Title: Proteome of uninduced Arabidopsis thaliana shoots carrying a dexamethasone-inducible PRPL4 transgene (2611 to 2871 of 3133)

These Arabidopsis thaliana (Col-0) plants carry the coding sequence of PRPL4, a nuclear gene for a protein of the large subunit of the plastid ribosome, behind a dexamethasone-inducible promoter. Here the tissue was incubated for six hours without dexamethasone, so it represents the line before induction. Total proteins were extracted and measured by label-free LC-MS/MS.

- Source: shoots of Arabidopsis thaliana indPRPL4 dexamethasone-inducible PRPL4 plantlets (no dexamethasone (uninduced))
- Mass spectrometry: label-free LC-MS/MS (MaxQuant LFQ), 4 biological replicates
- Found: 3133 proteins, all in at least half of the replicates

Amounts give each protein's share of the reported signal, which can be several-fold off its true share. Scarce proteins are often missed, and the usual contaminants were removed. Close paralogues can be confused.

NAPRT2/NAPRT1 (Nicotinate phosphoribosyltransferase 2) [Q84WV8]: 13 ppm; ENO1 (Enolase 1, chloroplastic) [Q9C9C4]: 13 ppm; NSP2 (Thiohydroximate-O-sulfate sulfur/sulfate-lyase (nitrile-forming) NSP2) [O49326]: 13 ppm; RABG3C (Ras-related protein RABG3c) [Q9LW76]: 13 ppm; At4g34150 (Calcium-dependent lipid-binding (CaLB domain) family protein) [AT4G34150]: 13 ppm; SAE2 (SUMO-activating enzyme subunit 2) [Q9SJT1]: 13 ppm; TMN1 (Transmembrane 9 superfamily member 1) [Q940G0]: 13 ppm; OST1A (Dolichyl-diphosphooligosaccharide--protein glycosyltransferase subunit 1A) [Q9SFX3]: 13 ppm; PTI13 (PTI1-like tyrosine-protein kinase 3) [B9DFG5]: 13 ppm; FTSH12 (ATP-dependent zinc metalloprotease FTSH 12, chloroplastic) [Q9SAJ3]: 13 ppm; FTSH3 (ATP-dependent zinc metalloprotease FTSH 3, mitochondrial) [Q84WU8]: 13 ppm; GSTU16 (Glutathione S-transferase U16) [Q9XIF8]: 13 ppm; ENODL13 (Early nodulin-like protein 13) [Q8LC95]: 13 ppm; AT1G66070 (Translation initiation factor eIF3 subunit): 13 ppm; At3g05230 (Signal peptidase complex subunit 3A) [Q9MA96]: 13 ppm.
VHA-G2 (V-type proton ATPase subunit G2) [O82629]: 13 ppm; VAC14 (Protein VAC14 homolog) [Q9ZU97]: 13 ppm; LARP1A (La-related protein 1A) [Q940X9]: 13 ppm; AT5G15610 (Proteasome component (PCI) domain protein): 13 ppm; AT3G05000.1 (Transport protein particle (TRAPP) component): 13 ppm; TIM22-2 (Chloroplastic import inner membrane translocase subunit TIM22-2) [Q94EH2]: 13 ppm; AT5G26280 (TRAF-like family protein): 13 ppm; RHM3 (Trifunctional UDP-glucose 4,6-dehydratase/UDP-4-keto-6-deoxy-D-glucose 3,5-epimerase/UDP-4-keto-L-rhamnose-reductase RHM3) [Q9LH76]: 13 ppm; PDIL1-3 (Protein disulfide isomerase-like 1-3) [Q8VX13]: 13 ppm; At5g27560 (Domain of unknown function (DUF1995)) [AT5G27560]: 13 ppm; CRR6 (Protein CHLORORESPIRATORY REDUCTION 6, chloroplastic) [O82258]: 13 ppm; AT3G01060 (unknown protein): 13 ppm; At4g13500 (unknown protein) [AT4G13500]: 13 ppm; At1g29700 (Metallo-hydrolase/oxidoreductase superfamily protein) [AT1G29700]: 13 ppm; RER3 (Protein RETICULATA-RELATED 3, chloroplastic) [Q9C9Z2]: 13 ppm.
FAX2 (Protein FATTY ACID EXPORT 2, chloroplastic) [Q94A32]: 13 ppm; GRXS15 (Monothiol glutaredoxin-S15, mitochondrial) [Q8LBK6]: 13 ppm; RD21B (Probable cysteine protease RD21B) [Q9FMH8]: 13 ppm; D14 (Strigolactone esterase D14) [Q9SQR3]: 13 ppm; GRXC1 (Glutaredoxin-C1) [Q8L8T2]: 13 ppm; BRO1 (Vacuolar-sorting protein BRO1) [F4HXZ1]: 12 ppm; LPP3 (Putative lipid phosphate phosphatase 3, chloroplastic) [Q8LFD1]: 12 ppm; P2 (NADP-dependent alkenal double bond reductase P2) [Q39173]: 12 ppm; SAC7 (Phosphoinositide phosphatase SAC7) [Q9C5G5]: 12 ppm; PRS5 (Ribose-phosphate pyrophosphokinase 5, chloroplastic) [O64888]: 12 ppm; SOBIR1 (Leucine-rich repeat receptor-like serine/threonine/tyrosine-protein kinase SOBIR1) [Q9SKB2]: 12 ppm; At5g17190 (FUNCTIONS IN: molecular_function unknown) [AT5G17190]: 12 ppm; LIP2 (Octanoyltransferase LIP2, mitochondrial) [Q9SXP7]: 12 ppm; BGAL6 (Beta-galactosidase 6) [Q9FFN4]: 12 ppm; At3g13160 (Small ribosomal subunit protein mS79 (rPPR3b)) [Q9LK57]: 12 ppm.
AGD12 (ADP-ribosylation factor GTPase-activating protein AGD12) [Q9FVJ3]: 12 ppm; QUA3 (Probable pectin methyltransferase QUA3) [Q93W95]: 12 ppm; At5g61220 (LYR family of Fe/S cluster biogenesis protein) [AT5G61220]: 12 ppm; PFK1 (ATP-dependent 6-phosphofructokinase 1) [Q9M0F9]: 12 ppm; DRT102 (DNA damage-repair/toleration protein DRT102) [Q05212]: 12 ppm; CUL4 (Cullin-4) [Q8LGH4]: 12 ppm; TOPP6 (Serine/threonine-protein phosphatase PP1 isozyme 6) [P48486]: 12 ppm; C50 (Chaperone protein dnaJ 50) [Q8GUN6]: 12 ppm; OTU5 (OVARIAN TUMOR DOMAIN-containing deubiquitinating enzyme 5) [Q9LYC7]: 12 ppm; At5g58090 (Glucan endo-1,3-beta-glucosidase 6) [Q93Z08]: 12 ppm; EXO84B (Exocyst complex component EXO84B) [Q9LTB0]: 12 ppm; PATROL1 (Protein unc-13 homolog) [Q8RX56]: 12 ppm; At4g27640 (ARM repeat superfamily protein) [AT4G27640]: 12 ppm; PAE2 (Proteasome subunit alpha type-5-B) [Q42134]: 12 ppm; At1g04190 (Tetratricopeptide repeat (TPR)-like superfamily protein) [AT1G04190]: 12 ppm.
AT2G04280.1 (unknown protein): 12 ppm; LTO1 (Thiol-disulfide oxidoreductase LTO1) [Q8L540]: 12 ppm; At5g27390 (Mog1/PsbP/DUF1795-like photosystem II reaction center PsbP family protein) [AT5G27390]: 12 ppm; At2g45070 (Protein transport protein Sec61 subunit beta) [P38389]: 12 ppm; B''ALPHA (Serine/threonine protein phosphatase 2A regulatory subunit B''alpha) [Q9XGR4]: 12 ppm; AT5G64250 (Aldolase-type TIM barrel family protein): 12 ppm; PRA1B4 (PRA1 family protein B4) [O80915]: 12 ppm; ABCB2 (ABC transporter B family member 2) [Q8LPK2]: 12 ppm; SKP1B (SKP1-like protein 1B) [Q9FHW7]: 12 ppm; FKBP15-1 (Peptidyl-prolyl cis-trans isomerase FKBP15-1) [Q38935]: 12 ppm; AATP2 (ADP,ATP carrier protein 2, chloroplastic) [P92935]: 12 ppm; At1g54220 (Dihydrolipoyllysine-residue acetyltransferase component 3 of pyruvate dehydrogenase complex, mitochondrial) [Q5M729]: 12 ppm; PDIL5-4 (Protein disulfide-isomerase 5-4) [Q9T042]: 12 ppm; QS (Quinolinate synthase, chloroplastic) [Q9FGS4]: 12 ppm; PI4KA1 (Phosphatidylinositol 4-kinase alpha 1) [Q9SXA1]: 12 ppm.
At4g35360 (Pantothenate kinase) [AT4G35360]: 11 ppm; AT4G16380 (Heavy metal transport/detoxification superfamily protein): 11 ppm; At3g07660 (Kinase-related protein of unknown function (DUF1296)) [AT3G07660]: 11 ppm; EMB514 (Protein EMBRYO DEFECTIVE 514) [Q8L557]: 11 ppm; At5g04710 (Zn-dependent exopeptidases superfamily protein) [AT5G04710]: 11 ppm; At4g24930 (Thylakoid lumenal 17.9 kDa protein, chloroplastic) [Q9SW33]: 11 ppm; CYTB5-B (Cytochrome b5 isoform B) [O48845]: 11 ppm; PNSB3 (Photosynthetic NDH subunit of subcomplex B 3, chloroplastic) [Q9LU21]: 11 ppm; ILL4 (IAA-amino acid hydrolase ILR1-like 4) [O04373]: 11 ppm; DEGP5 (Protease Do-like 5, chloroplastic) [Q9SEL7]: 11 ppm; At1g76810 (eukaryotic translation initiation factor 2 (eIF-2) family protein) [AT1G76810]: 11 ppm; At1g66530 (Arginine--tRNA ligase, cytoplasmic) [Q9C713]: 11 ppm; At5g61510 (GroES-like zinc-binding alcohol dehydrogenase family protein) [AT5G61510]: 11 ppm; CYP71B29 (Cytochrome P450 71B29) [Q9SAE4]: 11 ppm; ECR1 (NEDD8-activating enzyme E1 catalytic subunit) [O65041]: 11 ppm.
AT3G11800 (unknown protein): 11 ppm; RABA1F/RABA1G (Ras-related protein RABA1f) [Q9FJH0]: 11 ppm; FTSHI2 (Probable inactive ATP-dependent zinc metalloprotease FTSHI 2, chloroplastic) [A8MPR5]: 11 ppm; UCH2 (Ubiquitin carboxyl-terminal hydrolase 2) [O04482]: 11 ppm; AT4G21620 (glycine-rich protein): 11 ppm; At1g21500 (unknown protein) [AT1G21500]: 11 ppm; MSSP1 (Monosaccharide-sensing protein 1) [Q96290]: 11 ppm; PSA2 (Protein PHOTOSYSTEM I ASSEMBLY 2, chloroplastic) [O64750]: 11 ppm; RANGAP2 (RAN GTPase-activating protein 2) [Q9M651]: 11 ppm; MSL1 (Mechanosensitive ion channel protein 1, mitochondrial) [Q8VZL4]: 11 ppm; OMR1 (Threonine dehydratase biosynthetic, chloroplastic) [Q9ZSS6]: 11 ppm; ERDJ3B (DnaJ protein ERDJ3B) [Q9LZK5]: 11 ppm; COG0212 (5-formyltetrahydrofolate cyclo-ligase-like protein COG0212) [Q9SRE0]: 11 ppm; AT3G07300 (NagB/RpiA/CoA transferase-like superfamily protein): 11 ppm; ISE2 (DExH-box ATP-dependent RNA helicase DExH15 chloroplastic) [B9DFG3]: 11 ppm.
At5g64270 (splicing factor, putative) [AT5G64270]: 11 ppm; PER42 (Peroxidase 42) [Q9SB81]: 11 ppm; At2g18510 (RNA-binding (RRM/RBD/RNP motifs) family protein) [AT2G18510]: 11 ppm; CRP1 (Pentatricopeptide repeat-containing protein At5g42310, chloroplastic) [Q8L844]: 11 ppm; PHOS32 (Universal stress protein PHOS32) [Q8VYN9]: 11 ppm; FAMT (Farnesoic acid carboxyl-O-methyltransferase) [Q9FYC4]: 11 ppm; At5g09620 (Octicosapeptide/Phox/Bem1p family protein) [AT5G09620]: 11 ppm; AT3G08600.1 (Protein of unknown function (DUF1191)): 11 ppm; At2g35450 (catalytics) [AT2G35450]: 11 ppm; At1g23180 (ARM repeat superfamily protein) [AT1G23180]: 10 ppm; ARP7 (Actin-related protein 7) [Q8L4Y5]: 10 ppm; GPT1 (Glucose-6-phosphate/phosphate translocator 1, chloroplastic) [Q9M5A9]: 10 ppm; RIBA2 (Monofunctional riboflavin biosynthesis protein RIBA 2, chloroplastic) [Q6NLQ7]: 10 ppm; PLP2 (Patatin-like protein 2) [O48723]: 10 ppm; At2g22795 (unknown protein) [AT2G22795]: 10 ppm.
At3g09350 (Fes1A) [AT3G09350]: 10 ppm; TOM20-3 (Mitochondrial import receptor subunit TOM20-3) [P82874]: 10 ppm; MOS4 (Pre-mRNA-splicing factor SPF27 homolog) [Q949S9]: 10 ppm; UGT78D2 (Flavonol 3-O-glucosyltransferase) [Q9LFJ8]: 10 ppm; CLSC5 (Probable methyltransferase At1g29790) [Q8RWB7]: 10 ppm; At5g66470 (GTPase ERA-like, chloroplastic) [Q8VZ74]: 10 ppm; AT4G37210 (Tetratricopeptide repeat (TPR)-like superfamily protein): 10 ppm; BON2 (Protein BONZAI 2) [Q5S1W2]: 10 ppm; CAD5 (Cinnamyl alcohol dehydrogenase 5) [O49482]: 10 ppm; AT1G65270 (unknown protein): 10 ppm; At5g16400 (Thioredoxin F2, chloroplastic) [Q9XFH9]: 10 ppm; UAH (Ureidoglycolate hydrolase) [Q8VXY9]: 10 ppm; MSRA3/MSRA1 (Peptide methionine sulfoxide reductase A3) [Q9LY14]: 10 ppm; BGAL9 (Beta-galactosidase 9) [Q9SCV3]: 10 ppm; EIF2A (Eukaryotic translation initiation factor 2 subunit alpha) [Q9FE78]: 10 ppm.
AT2G43180 (Phosphoenolpyruvate carboxylase family protein): 10 ppm; RFS5 (Probable galactinol--sucrose galactosyltransferase 5) [Q9FND9]: 10 ppm; AT5G11480.1 (P-loop containing nucleoside triphosphate hydrolases superfamily protein): 10 ppm; At4g13720 (Inosine triphosphate pyrophosphatase) [Q8L968]: 9.9 ppm; PDIL1-6 (Protein disulfide isomerase-like 1-6) [Q66GQ3]: 9.9 ppm; FUC95A (Alpha-L-fucosidase 2) [Q8L7W8]: 9.9 ppm; UBA2 (Ubiquitin-activating enzyme E1 2) [P92974]: 9.9 ppm; At5g02280 (SNARE-like superfamily protein) [AT5G02280]: 9.9 ppm; UGT75B1 (UDP-glycosyltransferase 75B1) [Q9LR44]: 9.8 ppm; AT3G24420.1 (alpha/beta-Hydrolases superfamily protein): 9.8 ppm; At3g45190 (SIT4 phosphatase-associated family protein) [AT3G45190]: 9.8 ppm; At2g22400 (S-adenosyl-L-methionine-dependent methyltransferases superfamily protein) [AT2G22400]: 9.8 ppm; SRK2G/SRK2H (Serine/threonine-protein kinase SRK2G) [P43292]: 9.8 ppm; CESA1/CESA9 (Cellulose synthase A catalytic subunit 1 [UDP-forming]) [O48946]: 9.8 ppm; KEU (SNARE-interacting protein KEULE) [Q9C5X3]: 9.7 ppm.
At4g14360 (Probable methyltransferase PMT3) [Q93YV7]: 9.7 ppm; PIP2-3 (Aquaporin PIP2-3) [P30302]: 9.7 ppm; UGT87A1 (UDP-glycosyltransferase 87A1) [O64732]: 9.6 ppm; AT4G20760.1 (NAD(P)-binding Rossmann-fold superfamily protein): 9.6 ppm; PMAT1 (Phenolic glucoside malonyltransferase 1) [Q940Z5]: 9.6 ppm; EXO (Protein EXORDIUM) [Q9ZPE7]: 9.6 ppm; AT5G04420 (Galactose oxidase/kelch repeat superfamily protein): 9.6 ppm; AT5G66200.1 (armadillo repeat only 2): 9.5 ppm; At5g35970 (P-loop containing nucleoside triphosphate hydrolases superfamily protein) [AT5G35970]: 9.5 ppm; AT2G17240.1 (unknown protein): 9.5 ppm; SCPL29 (Serine carboxypeptidase-like 29) [Q949Q7]: 9.5 ppm; TH1 (Thiamine biosynthetic bifunctional enzyme TH1, chloroplastic) [Q5M731]: 9.5 ppm; QCR6-1 (Cytochrome b-c1 complex subunit 6-1, mitochondrial) [Q0WWE3]: 9.5 ppm; AT4G27680 (P-loop containing nucleoside triphosphate hydrolases superfamily protein): 9.5 ppm; FATA2 (Oleoyl-acyl carrier protein thioesterase 2, chloroplastic) [Q9SV64]: 9.5 ppm.
At5g67630 (P-loop containing nucleoside triphosphate hydrolases superfamily protein) [AT5G67630]: 9.4 ppm; ECI2 (Enoyl-CoA delta isomerase 2, peroxisomal) [O23299]: 9.4 ppm; VTE6 (Protein VTE6, chloroplastic) [Q9SYM0]: 9.4 ppm; At1g33680 (KH domain-containing protein) [AT1G33680]: 9.4 ppm; ETFA (Electron transfer flavoprotein subunit alpha, mitochondrial) [Q9C6I6]: 9.4 ppm; At2g29290/SAG13 (Tropinone reductase homolog At2g29290) [Q9ZW13]: 9.4 ppm; COG5 (Conserved oligomeric Golgi complex subunit 5) [Q9C9V9]: 9.3 ppm; At3g15020 (Malate dehydrogenase 2, mitochondrial) [Q9LKA3]: 9.3 ppm; At1g16790 (ribosomal protein-related) [AT1G16790]: 9.3 ppm; At2g02050 (NADH dehydrogenase [ubiquinone] 1 beta subcomplex subunit 7) [Q9SKC9]: 9.2 ppm; NUP155 (Nuclear pore complex protein NUP155) [F4HXV6]: 9.2 ppm; AT2G21270 (ubiquitin fusion degradation 1): 9.2 ppm; AT3G47560 (alpha/beta-Hydrolases superfamily protein): 9.2 ppm; At2g01630 (Glucan endo-1,3-beta-glucosidase 3) [Q9ZU91]: 9.1 ppm; FEY (Dehydrogenase/reductase SDR family member FEY) [F4JJR8]: 9.1 ppm.
AT2G36885 (unknown protein): 9.1 ppm; RZ1C (Glycine-rich RNA-binding protein RZ1C) [Q8RWN5]: 9 ppm; RABF1 (Ras-related protein RABF1) [Q9CB01]: 9 ppm; MET3 (DNA (cytosine-5)-methyltransferase 3) [Q9T0I1]: 9 ppm; At1g55090 (Glutamine-dependent NAD(+) synthetase) [Q9C723]: 9 ppm; DELTA-OAT (Ornithine aminotransferase, mitochondrial) [Q9FNK4]: 9 ppm; CM1 (Chorismate mutase 1, chloroplastic) [P42738]: 9 ppm; VCL1 (Protein VACUOLELESS1) [Q93VQ0]: 8.9 ppm; BOB1 (Protein BOBBER 1) [Q9LV09]: 8.9 ppm; NADK2 (NAD kinase 2, chloroplastic) [Q9C5W3]: 8.9 ppm; At3g56290 (unknown protein) [AT3G56290]: 8.9 ppm; CBSDUF1 (DUF21 domain-containing protein At4g14240) [Q67XQ0]: 8.8 ppm; PEX11C (Peroxisomal membrane protein 11C) [Q9LQ73]: 8.8 ppm; ARP2 (Large ribosomal subunit protein uL3y) [P22738]: 8.8 ppm; At5g23920 (unknown protein) [AT5G23920]: 8.8 ppm.
At3g20680 (Domain of unknown function (DUF1995)) [AT3G20680]: 8.8 ppm; SE (Serrate RNA effector molecule) [Q9ZVD0]: 8.7 ppm; DCP5 (Protein decapping 5) [Q9C658]: 8.7 ppm; PKP3 (Plastidial pyruvate kinase 3, chloroplastic) [Q93Z53]: 8.7 ppm; AT4G24350 (Phosphorylase superfamily protein): 8.6 ppm; PEX22 (Peroxisome biogenesis protein 22) [Q9LSX7]: 8.6 ppm; RH50 (DEAD-box ATP-dependent RNA helicase 50) [Q8GUG7]: 8.6 ppm; AT5G44500 (Small nuclear ribonucleoprotein family protein): 8.6 ppm; TAF15B (Transcription initiation factor TFIID subunit 15b) [Q94KD0]: 8.5 ppm; RABF2B/RABF2A (Ras-related protein RABF2b) [Q9SN68]: 8.5 ppm; SGT1A (Protein SGT1 homolog A) [Q9SUR9]: 8.5 ppm; RH53 (DEAD-box ATP-dependent RNA helicase 53, mitochondrial) [Q9LUW5]: 8.5 ppm; At1g23100 (GroES-like family protein) [AT1G23100]: 8.4 ppm; At3g01660 (S-adenosyl-L-methionine-dependent methyltransferases superfamily protein) [AT3G01660]: 8.4 ppm; At5g38840 (SMAD/FHA domain-containing protein) [AT5G38840]: 8.4 ppm.
CYP51G1 (Sterol 14-demethylase) [Q9SAA9]: 8.4 ppm; YSL6 (Probable metal-nicotianamine transporter YSL6) [Q6R3K6]: 8.3 ppm; At3g49140 (Uncharacterized protein At3g49140) [Q0WMN5]: 8.3 ppm; At5g11250 (Disease resistance protein (TIR-NBS-LRR class)) [AT5G11250]: 8.3 ppm; At1g65020 (FUNCTIONS IN: molecular_function unknown) [AT1G65020]: 8.3 ppm; At5g52190 (Sugar isomerase (SIS) family protein) [AT5G52190]: 8.3 ppm; SEOB (Protein SIEVE ELEMENT OCCLUSION B) [Q9SS87]: 8.2 ppm; FTSHI4 (Probable inactive ATP-dependent zinc metalloprotease FTSHI 4, chloroplastic) [F4KF14]: 8.2 ppm; B'DELTA (Serine/threonine protein phosphatase 2A 55 kDa regulatory subunit B' delta isoform) [Q9ZQY6]: 8.2 ppm; At1g76200 (NADH dehydrogenase [ubiquinone] 1 beta subcomplex subunit 2) [Q8LDK3]: 8.2 ppm; PME44 (Probable pectinesterase/pectinesterase inhibitor 44) [Q9SMY7]: 8.1 ppm; At3g05625 (Tetratricopeptide repeat (TPR)-like superfamily protein) [AT3G05625]: 8.1 ppm; At1g80500 (SNARE-like superfamily protein) [AT1G80500]: 8 ppm; CBSX1 (CBS domain-containing protein CBSX1, chloroplastic) [O23193]: 7.9 ppm; SEC15B (Exocyst complex component SEC15B) [F4JHH5]: 7.9 ppm.
At1g77550 (tubulin-tyrosine ligases) [AT1G77550]: 7.9 ppm; AT1G54090.1 (exocyst subunit exo70 family protein D2): 7.9 ppm; CYP98A3 (Cytochrome P450 98A3) [O22203]: 7.8 ppm; IJ (Protein Iojap, chloroplastic) [Q9LDY9]: 7.8 ppm; IF3-4 (Translation initiation factor IF3-4, chloroplastic) [Q94B52]: 7.8 ppm; AT5G05520.1 (Outer membrane OMP85 family protein): 7.8 ppm; MKK4 (Mitogen-activated protein kinase kinase 4) [O80397]: 7.7 ppm; At5g52420 (unknown protein) [AT5G52420]: 7.7 ppm; At2g17972 (unknown protein) [AT2G17972]: 7.7 ppm; REM19 (B3 domain-containing protein REM19) [Q9XIB5]: 7.6 ppm; AT1G27752 (Ubiquitin system component Cue protein): 7.6 ppm; CATHB2 (Cathepsin B-like protease 2) [Q93VC9]: 7.6 ppm; UGT71B7 (UDP-glycosyltransferase 71B7) [Q9LSY5]: 7.6 ppm; FHY (Bifunctional riboflavin kinase/FMN phosphatase) [Q84MD8]: 7.5 ppm; WDL5 (Protein WVD2-like 5) [Q94C48]: 7.5 ppm.
NEET (CDGSH iron-sulfur domain-containing protein NEET) [Q9FLI7]: 7.5 ppm; At5g11900 (Translation initiation factor SUI1 family protein) [AT5G11900]: 7.5 ppm; THA2 (Probable low-specificity L-threonine aldolase 2) [Q9FPH3]: 7.4 ppm; EXPA6 (Expansin-A6) [Q38865]: 7.4 ppm; HMGB5 (High mobility group B protein 5) [O49597]: 7.4 ppm; ATP6-2/ATP6-1 (ATP synthase subunit a-2) [P92547]: 7.4 ppm; At5g27450 (Mevalonate kinase) [P46086]: 7.4 ppm; At5g14720 (Protein kinase superfamily protein) [AT5G14720]: 7.4 ppm; PDX2 (Probable pyridoxal 5'-phosphate synthase subunit PDX2) [Q8LAD0]: 7.4 ppm; At2g40730 (Protein kinase family protein with ARM repeat domain) [AT2G40730]: 7.3 ppm; At4g38550 (Arabidopsis phospholipase-like protein (PEARLI 4) family) [AT4G38550]: 7.3 ppm; RH8 (DEAD-box ATP-dependent RNA helicase 8) [Q8RXK6]: 7.3 ppm; AGO4 (Protein argonaute 4) [Q9ZVD5]: 7.2 ppm; RGTA1 (Geranylgeranyl transferase type-2 subunit alpha 1) [Q8VYB7]: 7.2 ppm; At2g18770 (P-loop containing nucleoside triphosphate hydrolases superfamily protein) [AT2G18770]: 7.2 ppm.
AP17 (AP-2 complex subunit sigma) [Q84WL9]: 7.2 ppm; DGK5 (Diacylglycerol kinase 5) [Q9C5E5]: 7.2 ppm; LOX1 (Linoleate 9S-lipoxygenase 1) [Q06327]: 7.2 ppm; VPS9A (Vacuolar protein sorting-associated protein 9A) [Q9LT31]: 7.2 ppm; NUP50A (Nuclear pore complex protein NUP50A) [Q9C829]: 7.1 ppm; TRS130 (Trafficking protein particle complex II-specific subunit 130 homolog) [F4K0C4]: 7.1 ppm.